Title: FFAR2 (Free fatty acid receptor 2), Homo sapiens

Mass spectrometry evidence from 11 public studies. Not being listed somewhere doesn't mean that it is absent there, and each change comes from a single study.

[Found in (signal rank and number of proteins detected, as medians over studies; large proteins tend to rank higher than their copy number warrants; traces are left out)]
  blood neutrophils: rank 1900 of 4100 (5 studies, 960 to 2400)
  neutrophils: rank 2400 of 4100 (2 studies, 2100 to 2700)

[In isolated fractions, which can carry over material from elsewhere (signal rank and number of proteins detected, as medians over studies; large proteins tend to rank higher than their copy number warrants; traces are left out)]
  ARH-77 cells, cell surface: rank 450 of 2500 (1 study)

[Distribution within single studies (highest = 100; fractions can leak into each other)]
  EBV B lymphoblastoid cells cell surface 100

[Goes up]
  IFNα2a vs untreated — cell surface-enriched proteins from primary human CD14+ monocytes cultured overnight — 2.9-fold (n=5)
  prostratin vs untreated — human U1 promonocytic cells latently infected with HIV-1 — 4-fold (n=3)
  DON vs untreated — human U1 promonocytic cells latently infected with HIV-1 — 2.5-fold (n=3)
  DON plus prostratin vs untreated — human U1 promonocytic cells latently infected with HIV-1 — 2.9-fold (n=3)
  DON plus prostratin vs untreated — human U937 promonocytic cells — 1.5-fold (n=3)

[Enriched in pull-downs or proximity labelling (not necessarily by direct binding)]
  V5-FFAR2 pull-down vs V5-EGFP pull-down, both after IFNα — anti-V5 pull-downs from human A549 cells expressing doxycycline-induced V5-tagged proteins — quantified only in FFAR2 IFN (n=3)

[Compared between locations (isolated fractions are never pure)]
  RS4;11 B-ALL cells vs EBV B lymphoblastoid cells — Homo sapiens cell surface — quantified only in EBV B cells (n=3)